SLI15, Inner centromere protein SLI15 in Saccharomyces cerevisiae

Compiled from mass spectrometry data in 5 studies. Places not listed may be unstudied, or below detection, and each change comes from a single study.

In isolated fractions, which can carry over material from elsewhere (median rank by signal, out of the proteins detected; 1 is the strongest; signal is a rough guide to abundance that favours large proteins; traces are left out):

- cultured cells, chromatin — rank 1200 of 4600 (1 study)

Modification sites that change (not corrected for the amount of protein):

- S118 and/or T120 phosphorylation (P38283): starvation vs exponential growth [Saccharomyces cerevisiae BY4741 cells]: 16x lower (n=2)
- S144 phosphorylation (P38283): starvation vs exponential growth [Saccharomyces cerevisiae BY4741 cells]: quantified only in Exponential (n=2)
- S162 and/or S163 phosphorylation (P38283): nitrogen starvation vs exponential growth, wild type [Saccharomyces cerevisiae wild-type cells grown in synthetic dextrose complete medium]: 1.5x higher (n=6)
- S166 phosphorylation (P38283): nocodazole mitotic arrest (90 min) vs early S-phase (30 min) after release from G1 [W303 Saccharomyces cerevisiae cells synchronized in G1 with alpha factor and released]: 1.9x lower (n=3)
- S166 phosphorylation (P38283): PKA inhibitor vs untreated, in exponential growth [Saccharomyces cerevisiae cells grown in SD medium]: 3x lower (n=3)
- S178 phosphorylation (P38283): nitrogen starvation vs exponential growth, wild type [Saccharomyces cerevisiae wild-type cells grown in synthetic dextrose complete medium]: 1.5x higher (n=6)
- S183 phosphorylation (P38283): nitrogen starvation vs exponential growth, wild type [Saccharomyces cerevisiae wild-type cells grown in synthetic dextrose complete medium]: 1.6x lower (n=6)
- S233 phosphorylation (P38283): starvation vs exponential growth [Saccharomyces cerevisiae BY4741 cells]: 7.2x lower (n=2)
- S268 phosphorylation (P38283): nitrogen starvation vs exponential growth, wild type [Saccharomyces cerevisiae wild-type cells grown in synthetic dextrose complete medium]: 1.5x lower (n=6)
- S280 phosphorylation (P38283): nocodazole mitotic arrest (90 min) vs early S-phase (30 min) after release from G1 [W303 Saccharomyces cerevisiae cells synchronized in G1 with alpha factor and released]: 1.6x higher (n=3)
- S289 phosphorylation (P38283): nitrogen starvation vs exponential growth, wild type [Saccharomyces cerevisiae wild-type cells grown in synthetic dextrose complete medium]: 1.6x lower (n=6)
- S427 phosphorylation (P38283): starvation vs exponential growth [Saccharomyces cerevisiae BY4741 cells]: 4.4x lower (n=2)
- S436 phosphorylation (P38283): nitrogen starvation vs exponential growth, wild type [Saccharomyces cerevisiae wild-type cells grown in synthetic dextrose complete medium]: 1.8x lower (n=6)
- S437 phosphorylation (P38283): nocodazole mitotic arrest (90 min) vs early S-phase (30 min) after release from G1 [W303 Saccharomyces cerevisiae cells synchronized in G1 with alpha factor and released]: 1.8x lower (n=3)
- S48 phosphorylation (P38283): nitrogen starvation vs exponential growth, wild type [Saccharomyces cerevisiae wild-type cells grown in synthetic dextrose complete medium]: 7.8x higher (n=6)
- S489 phosphorylation (P38283): starvation vs exponential growth [Saccharomyces cerevisiae BY4741 cells]: 4.2x lower (n=2)
- S578 phosphorylation (P38283): starvation vs exponential growth [Saccharomyces cerevisiae BY4741 cells]: quantified only in Exponential (n=2)
- T108 phosphorylation (P38283): nitrogen starvation vs exponential growth, wild type [Saccharomyces cerevisiae wild-type cells grown in synthetic dextrose complete medium]: 1.6x lower (n=6)
- T474 phosphorylation (P38283): nocodazole mitotic arrest (90 min) vs early S-phase (30 min) after release from G1 [W303 Saccharomyces cerevisiae cells synchronized in G1 with alpha factor and released]: 1.5x lower (n=3)
- T474 phosphorylation (P38283): nitrogen starvation vs exponential growth, wild type [Saccharomyces cerevisiae wild-type cells grown in synthetic dextrose complete medium]: 1.6x lower (n=6)
- T589 phosphorylation (P38283): starvation vs exponential growth [Saccharomyces cerevisiae BY4741 cells]: quantified only in Exponential (n=2)